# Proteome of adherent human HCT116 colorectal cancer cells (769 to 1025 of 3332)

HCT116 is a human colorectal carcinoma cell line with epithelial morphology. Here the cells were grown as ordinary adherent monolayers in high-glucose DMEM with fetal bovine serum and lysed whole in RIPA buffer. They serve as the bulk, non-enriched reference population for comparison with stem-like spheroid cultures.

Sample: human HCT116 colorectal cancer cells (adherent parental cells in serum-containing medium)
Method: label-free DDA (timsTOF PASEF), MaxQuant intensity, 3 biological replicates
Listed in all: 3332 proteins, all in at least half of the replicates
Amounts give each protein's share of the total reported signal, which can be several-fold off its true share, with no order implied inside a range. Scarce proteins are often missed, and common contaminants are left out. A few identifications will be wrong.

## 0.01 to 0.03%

| gene name | accession | protein |
| --- | --- | --- |
| ADK | P55263 | Adenosine kinase |
| ADRM1 | Q16186 | Proteasomal ubiquitin receptor ADRM1 |
| ADSL | P30566 | Adenylosuccinate lyase |
| AFDN | P55196 | Afadin |
| AFG3L2 | Q9Y4W6 | Mitochondrial inner membrane m-AAA protease component AFG3L2 |
| ALDH1B1 | P30837 | Aldehyde dehydrogenase X, mitochondrial |
| ANP32B | Q92688 | Acidic leucine-rich nuclear phosphoprotein 32 family member B |
| AP2A1 | O95782 | AP-2 complex subunit alpha-1 |
| API5 | Q9BZZ5 | Apoptosis inhibitor 5 |
| ARPC2 | O15144 | Actin-related protein 2/3 complex subunit 2 |
| ATP5PF | P18859 | ATP synthase peripheral stalk subunit F6, mitochondrial |
| BAG2 | O95816 | BAG family molecular chaperone regulator 2 |
| BRIX1 | Q8TDN6 | Ribosome biogenesis protein BRX1 homolog |
| BUB3 | O43684 | Mitotic checkpoint protein BUB3 |
| C2orf49 | Q9BVC5 | Ashwin |
| CAPNS1 | P04632 | Calpain small subunit 1 |
| CAST | P20810 | Calpastatin |
| CCDC47 | Q96A33 | PAT complex subunit CCDC47 |
| CDH1 | P12830 | Cadherin-1 |
| CDV3 | Q9UKY7 | Protein CDV3 homolog |
| CFL2 | Q9Y281 | Cofilin-2 |
| CHP1 | Q99653 | Calcineurin B homologous protein 1 |
| CISD2 | Q8N5K1 | CDGSH iron-sulfur domain-containing protein 2 |
| CKMT1A | P12532 | Creatine kinase U-type, mitochondrial |
| CLINT1 | Q14677 | Clathrin interactor 1 |
| CLPP | Q16740 | ATP-dependent Clp protease proteolytic subunit, mitochondrial |
| CLUH | O75153 | Clustered mitochondria protein homolog |
| CMBL | Q96DG6 | Carboxymethylenebutenolidase homolog |
| CNDP2 | Q96KP4 | Cytosolic non-specific dipeptidase |
| CNN3 | Q15417 | Calponin-3 |
| CNP | P09543 | 2',3'-cyclic-nucleotide 3'-phosphodiesterase |
| COPS4 | Q9BT78 | COP9 signalosome complex subunit 4 |
| COX5A | P20674 | Cytochrome c oxidase subunit 5A, mitochondrial |
| COX6B1 | P14854 | Cytochrome c oxidase subunit 6B1 |
| CPSF6 | Q16630 | Cleavage and polyadenylation specificity factor subunit 6 |
| CRABP2 | P29373 | Cellular retinoic acid-binding protein 2 |
| CRKL | P46109 | Crk-like protein |
| DAZAP1 | Q96EP5 | DAZ-associated protein 1 |
| DBN1 | Q16643 | Drebrin |
| DCTN1 | Q14203 | Dynactin subunit 1 |
| DCXR | Q7Z4W1 | L-xylulose reductase |
| DDOST | P39656 | Dolichyl-diphosphooligosaccharide--protein glycosyltransferase 48 kDa subunit |
| DDT/DDTL | P30046 | D-dopachrome decarboxylase |
| DDX18 | Q9NVP1 | ATP-dependent RNA helicase DDX18 |
| DDX39A | O00148 | ATP-dependent RNA helicase DDX39A |
| DDX42 | Q86XP3 | ATP-dependent RNA helicase DDX42 |
| DDX54 | Q8TDD1 | ATP-dependent RNA helicase DDX54 |
| DECR1 | Q16698 | 2,4-dienoyl-CoA reductase [(3E)-enoyl-CoA-producing], mitochondrial |
| DENR | O43583 | Density-regulated protein |
| DNAAF5 | Q86Y56 | Dynein axonemal assembly factor 5 |
| DNAJA2 | O60884 | DnaJ homolog subfamily A member 2 |
| DNAJB11 | Q9UBS4 | DnaJ homolog subfamily B member 11 |
| DNAJC8 | O75937 | DnaJ homolog subfamily C member 8 |
| DNAJC9 | Q8WXX5 | DnaJ homolog subfamily C member 9 |
| DNMT1 | P26358 | DNA (cytosine-5)-methyltransferase 1 |
| DPP3 | Q9NY33 | Dipeptidyl peptidase 3 |
| DPYSL2 | Q16555 | Dihydropyrimidinase-related protein 2 |
| DYNLL2 | Q96FJ2 | Dynein light chain 2, cytoplasmic |
| EBP | Q15125 | 3-beta-hydroxysteroid-Delta(8),Delta(7)-isomerase |
| EHD4 | Q9H223 | EH domain-containing protein 4 |
| EIF2S1 | P05198 | Eukaryotic translation initiation factor 2 subunit 1 |
| EIF3E | P60228 | Eukaryotic translation initiation factor 3 subunit E |
| EIF3F | O00303 | Eukaryotic translation initiation factor 3 subunit F |
| EIF3J | O75822 | Eukaryotic translation initiation factor 3 subunit J |
| EIF4B | P23588 | Eukaryotic translation initiation factor 4B |
| ELAC2 | Q9BQ52 | Zinc phosphodiesterase ELAC protein 2 |
| ELOC | Q15369 | Elongin-C |
| EMD | P50402 | Emerin |
| EMG1 | Q92979 | Ribosomal RNA small subunit methyltransferase NEP1 |
| ENOPH1 | Q9UHY7 | Enolase-phosphatase E1 |
| EPHA2 | P29317 | Ephrin type-A receptor 2 |
| EPS15 | P42566 | Epidermal growth factor receptor substrate 15 |
| EWSR1 | Q01844 | RNA-binding protein EWS |
| FAM120A | Q9NZB2 | Constitutive coactivator of PPAR-gamma-like protein 1 |
| FARSA | Q9Y285 | Phenylalanine--tRNA ligase alpha subunit |
| FARSB | Q9NSD9 | Phenylalanine--tRNA ligase beta subunit |
| FDFT1 | P37268 | Squalene synthase |
| FKBP5 | Q13451 | Peptidyl-prolyl cis-trans isomerase FKBP5 |
| FUBP1 | Q96AE4 | Far upstream element-binding protein 1 |
| GAA | P10253 | Lysosomal alpha-glucosidase |
| GATD3 | P0DPI2 | Glutamine amidotransferase-like class 1 domain-containing protein 3, mitochondrial |
| GDA | Q9Y2T3 | Guanine deaminase |
| GLOD4 | Q9HC38 | Glyoxalase domain-containing protein 4 |
| GRHPR | Q9UBQ7 | Glyoxylate reductase/hydroxypyruvate reductase |
| GRWD1 | Q9BQ67 | Glutamate-rich WD repeat-containing protein 1 |
| GSPT1 | P15170 | Eukaryotic peptide chain release factor GTP-binding subunit ERF3A |
| GSTO1 | P78417 | Glutathione S-transferase omega-1 |
| GTPBP4 | Q9BZE4 | GTP-binding protein 4 |
| H1-0 | P07305 | Histone H1.0 |
| HARS1 | P12081 | Histidine--tRNA ligase, cytoplasmic |
| HAT1 | O14929 | Histone acetyltransferase type B catalytic subunit |
| HDHD5 | Q9BXW7 | Haloacid dehalogenase-like hydrolase domain-containing 5 |
| HK1 | P19367 | Hexokinase-1 |
| HM13 | Q8TCT9 | Signal peptide peptidase |
| HNRNPAB | Q99729 | Heterogeneous nuclear ribonucleoprotein A/B |
| HNRNPUL2 | Q1KMD3 | Heterogeneous nuclear ribonucleoprotein U-like protein 2 |
| HSP90AB2P | Q58FF8 | Putative heat shock protein HSP 90-beta 2 |
| IARS2 | Q9NSE4 | Isoleucine--tRNA ligase, mitochondrial |
| IDH3A | P50213 | Isocitrate dehydrogenase [NAD] subunit alpha, mitochondrial |
| IDH3B | O43837 | Isocitrate dehydrogenase [NAD] subunit beta, mitochondrial |
| IPO9 | Q96P70 | Importin-9 |
| ITGA3 | P26006 | Integrin alpha-3 |
| KIF20B | Q96Q89 | Kinesin-like protein KIF20B |
| KPNA4 | O00629 | Importin subunit alpha-3 |
| KRI1 | Q8N9T8 | Protein KRI1 homolog |
| LARP1 | Q6PKG0 | La-related protein 1 |
| LRBA | P50851 | Lipopolysaccharide-responsive and beige-like anchor protein |
| LRRFIP1 | Q32MZ4 | Leucine-rich repeat flightless-interacting protein 1 |
| LYAR | Q9NX58 | Cell growth-regulating nucleolar protein |
| MACF1 | Q9UPN3 | Microtubule-actin cross-linking factor 1, isoforms 1/2/3/4/5 |
| MAGEB2 | O15479 | Melanoma-associated antigen B2 |
| MAGOHB/MAGOH | Q96A72 | Protein mago nashi homolog 2 |
| MAPK1 | P28482 | Mitogen-activated protein kinase 1 |
| MARCKS | P29966 | Myristoylated alanine-rich C-kinase substrate |
| ME2 | P23368 | NAD-dependent malic enzyme, mitochondrial |
| METAP1 | P53582 | Methionine aminopeptidase 1 |
| MGST3 | O14880 | Glutathione S-transferase 3, mitochondrial |
| MPHOSPH10 | O00566 | U3 small nucleolar ribonucleoprotein protein MPP10 |
| MRPL15 | Q9P015 | Large ribosomal subunit protein uL15m |
| MRPS27 | Q92552 | Small ribosomal subunit protein mS27 |
| MRTO4 | Q9UKD2 | mRNA turnover protein 4 homolog |
| MSH6 | P52701 | DNA mismatch repair protein Msh6 |
| MSI2 | Q96DH6 | RNA-binding protein Musashi homolog 2 |
| MT-CO2 | P00403 | Cytochrome c oxidase subunit 2 |
| MTA1 | Q13330 | Metastasis-associated protein MTA1 |
| MTCH2 | Q9Y6C9 | Mitochondrial carrier homolog 2 |
| MTDH | Q86UE4 | Protein LYRIC |
| MTHFD2 | P13995 | Bifunctional methylenetetrahydrofolate dehydrogenase/cyclohydrolase, mitochondrial |
| MVD | P53602 | Diphosphomevalonate decarboxylase |
| MYG1 | Q9HB07 | MYG1 exonuclease |
| MYL6 | P60660 | Myosin light polypeptide 6 |
| MYO1B | O43795 | Unconventional myosin-Ib |
| NAA15 | Q9BXJ9 | N-alpha-acetyltransferase 15, NatA auxiliary subunit |
| NAA50 | Q9GZZ1 | N-alpha-acetyltransferase 50 |
| NDUFA5 | Q16718 | NADH dehydrogenase [ubiquinone] 1 alpha subcomplex subunit 5 |
| NDUFA8 | P51970 | NADH dehydrogenase [ubiquinone] 1 alpha subcomplex subunit 8 |
| NDUFB9 | Q9Y6M9 | NADH dehydrogenase [ubiquinone] 1 beta subcomplex subunit 9 |
| NDUFS2 | O75306 | NADH dehydrogenase [ubiquinone] iron-sulfur protein 2, mitochondrial |
| NDUFS3 | O75489 | NADH dehydrogenase [ubiquinone] iron-sulfur protein 3, mitochondrial |
| NDUFV1 | P49821 | NADH dehydrogenase [ubiquinone] flavoprotein 1, mitochondrial |
| NIFK | Q9BYG3 | MKI67 FHA domain-interacting nucleolar phosphoprotein |
| NIT2 | Q9NQR4 | Omega-amidase NIT2 |
| NMD3 | Q96D46 | 60S ribosomal export protein NMD3 |
| NOC2L | Q9Y3T9 | Nucleolar complex protein 2 homolog |
| NOP2 | P46087 | 28S rRNA (cytosine(4447)-C(5))-methyltransferase |
| NOSIP | Q9Y314 | Nitric oxide synthase-interacting protein |
| NPLOC4 | Q8TAT6 | Nuclear protein localization protein 4 homolog |
| NSF | P46459 | Vesicle-fusing ATPase |
| NUDCD1 | Q96RS6 | NudC domain-containing protein 1 |
| NUDT21 | O43809 | Cleavage and polyadenylation specificity factor subunit 5 |
| NUP155 | O75694 | Nuclear pore complex protein Nup155 |
| NUP205 | Q92621 | Nuclear pore complex protein Nup205 |
| NUP62 | P37198 | Nuclear pore glycoprotein p62 |
| OGDH | Q02218 | 2-oxoglutarate dehydrogenase complex component E1 |
| OGT | O15294 | UDP-N-acetylglucosamine--peptide N-acetylglucosaminyltransferase 110 kDa subunit |
| OXCT1 | P55809 | Succinyl-CoA:3-ketoacid coenzyme A transferase 1, mitochondrial |
| PABPC4 | Q13310 | Polyadenylate-binding protein 4 |
| PAFAH1B3 | Q15102 | Platelet-activating factor acetylhydrolase IB subunit alpha1 |
| PALLD | Q8WX93 | Palladin |
| PDE12 | Q6L8Q7 | 2',5'-phosphodiesterase 12 |
| PDHA1 | P08559 | Pyruvate dehydrogenase E1 component subunit alpha, somatic form, mitochondrial |
| PDXDC1 | Q6P996 | Pyridoxal-dependent decarboxylase domain-containing protein 1 |
| PEPD | P12955 | Xaa-Pro dipeptidase |
| PFAS | O15067 | Phosphoribosylformylglycinamidine synthase |
| PFKM | P08237 | ATP-dependent 6-phosphofructokinase, muscle type |
| PGM1 | P36871 | Phosphoglucomutase-1 |
| PITPNB | P48739 | Phosphatidylinositol transfer protein beta isoform |
| PITRM1 | Q5JRX3 | Presequence protease, mitochondrial |
| PLCB3 | Q01970 | 1-phosphatidylinositol 4,5-bisphosphate phosphodiesterase beta-3 |
| PLS1 | Q14651 | Plastin-1 |
| PNN | Q9H307 | Pinin |
| POLR2A | P24928 | DNA-directed RNA polymerase II subunit RPB1 |
| PPIF | P30405 | Peptidyl-prolyl cis-trans isomerase F, mitochondrial |
| PPP1CC | P36873 | Serine/threonine-protein phosphatase PP1-gamma catalytic subunit |
| PPP1R8 | Q12972 | Nuclear inhibitor of protein phosphatase 1 |
| PPP3CA/PPP3CB | Q08209 | Protein phosphatase 3 catalytic subunit alpha |
| PRPF4 | O43172 | U4/U6 small nuclear ribonucleoprotein Prp4 |
| PRPF6 | O94906 | Pre-mRNA-processing factor 6 |
| PSAP | P07602 | Prosaposin |
| PSMA3 | P25788 | Proteasome subunit alpha type-3 |
| PSMB4 | P28070 | Proteasome subunit beta type-4 |
| PSMC3 | P17980 | 26S proteasome regulatory subunit 6A |
| PSMC6 | P62333 | 26S proteasome regulatory subunit 10B |
| PSMD5 | Q16401 | 26S proteasome non-ATPase regulatory subunit 5 |
| PTCD3 | Q96EY7 | Small ribosomal subunit protein mS39 |
| PTGES2 | Q9H7Z7 | Prostaglandin E synthase 2 |
| PTGR1 | Q14914 | Prostaglandin reductase 1 |
| PTPN1 | P18031 | Tyrosine-protein phosphatase non-receptor type 1 |
| RAB2A | P61019 | Ras-related protein Rab-2A |
| RAB6A | P20340 | Ras-related protein Rab-6A |
| RANGAP1 | P46060 | Ran GTPase-activating protein 1 |
| RAP1B/RAP1BL | P61224 | Ras-related protein Rap-1b |
| RBM14 | Q96PK6 | RNA-binding protein 14 |
| RBM25 | P49756 | RNA-binding protein 25 |
| RDX | P35241 | Radixin |
| RFC3 | P40938 | Replication factor C subunit 3 |
| RO60 | P10155 | RNA-binding protein RO60 |
| RPL26 | P61254 | Large ribosomal subunit protein uL24 |
| RPL27A | P46776 | Large ribosomal subunit protein uL15 |
| RPL34 | P49207 | Large ribosomal subunit protein eL34 |
| RPS15 | P62841 | Small ribosomal subunit protein uS19 |
| RPS15A | P62244 | Small ribosomal subunit protein uS8 |
| RPS25 | P62851 | Small ribosomal subunit protein eS25 |
| RPS27L | Q71UM5 | Ribosomal protein eS27-like |
| RPS6 | P62753 | Small ribosomal subunit protein eS6 |
| RRP1 | P56182 | Ribosomal RNA processing protein 1 homolog A |
| RRP1B | Q14684 | Ribosomal RNA processing protein 1 homolog B |
| RSL1D1 | O76021 | Ribosomal L1 domain-containing protein 1 |
| RTCB | Q9Y3I0 | RNA-splicing ligase RtcB homolog |
| S100A11 | P31949 | Protein S100-A11 |
| S100A13 | Q99584 | Protein S100-A13 |
| S100A14 | Q9HCY8 | Protein S100-A14 |
| SARNP | P82979 | SAP domain-containing ribonucleoprotein |
| SART1 | O43290 | U4/U6.U5 tri-snRNP-associated protein 1 |
| SART3 | Q15020 | Spliceosome associated factor 3, U4/U6 recycling protein |
| SF3A2 | Q15428 | Splicing factor 3A subunit 2 |
| SF3B6 | Q9Y3B4 | Splicing factor 3B subunit 6 |
| SGTA | O43765 | Small glutamine-rich tetratricopeptide repeat-containing protein alpha |
| SH3BGRL | O75368 | Adapter SH3BGRL |
| SKIC8 | Q9GZS3 | Superkiller complex protein 8 |
| SLC38A2 | Q96QD8 | Sodium-coupled neutral amino acid symporter 2 |
| SLC7A5 | Q01650 | Large neutral amino acids transporter small subunit 1 |
| SMNDC1 | O75940 | Survival of motor neuron-related-splicing factor 30 |
| SMS | P52788 | Spermine synthase |
| SMU1 | Q2TAY7 | WD40 repeat-containing protein SMU1 |
| SNRPD2 | P62316 | Small nuclear ribonucleoprotein Sm D2 |
| SNRPD3 | P62318 | Small nuclear ribonucleoprotein Sm D3 |
| SNU13 | P55769 | NHP2-like protein 1 |
| SPR | P35270 | Sepiapterin reductase |
| SPTLC1 | O15269 | Serine palmitoyltransferase 1 |
| SRP68 | Q9UHB9 | Signal recognition particle subunit SRP68 |
| SRP9 | P49458 | Signal recognition particle 9 kDa protein |
| SSR4 | P51571 | Translocon-associated protein subunit delta |
| ST13/ST13P4/ST13P5 | P50502 | Hsc70-interacting protein |
| SUCLG1 | P53597 | Succinate--CoA ligase [ADP/GDP-forming] subunit alpha, mitochondrial |
| SUMO2 | P61956 | Small ubiquitin-related modifier 2 |
| SUPT6H | Q7KZ85 | Transcription elongation factor SPT6 |
| TCEA1 | P23193 | Transcription elongation factor A protein 1 |
| TCERG1 | O14776 | Transcription elongation regulator 1 |
| TFAM | Q00059 | Transcription factor A, mitochondrial |
| TFG | Q92734 | Protein TFG |
| TIAL1 | Q01085 | Nucleolysin TIAR |
| TIMM50 | Q3ZCQ8 | Mitochondrial import inner membrane translocase subunit TIM50 |
| TM9SF2 | Q99805 | Transmembrane 9 superfamily member 2 |
| TMOD3 | Q9NYL9 | Tropomodulin-3 |
| TSN | Q15631 | Translin |
| TUBB3 | Q13509 | Tubulin beta-3 chain |
| TXNDC12 | O95881 | Thioredoxin domain-containing protein 12 |
| TXNRD1 | Q16881 | Thioredoxin reductase 1, cytoplasmic |
| U2SURP | O15042 | U2 snRNP-associated SURP motif-containing protein |
| UBE2M | P61081 | NEDD8-conjugating enzyme Ubc12 |
| UQCRFS1 | P47985 | Cytochrome b-c1 complex subunit Rieske, mitochondrial |
| UTP14A | Q9BVJ6 | U3 small nucleolar RNA-associated protein 14 homolog A |
| WDR5 | P61964 | WD repeat-containing protein 5 |
| YBX3 | P16989 | Y-box-binding protein 3 |
| ZFR | Q96KR1 | Zinc finger RNA-binding protein |
| ZNRD2 | O60232 | Protein ZNRD2 |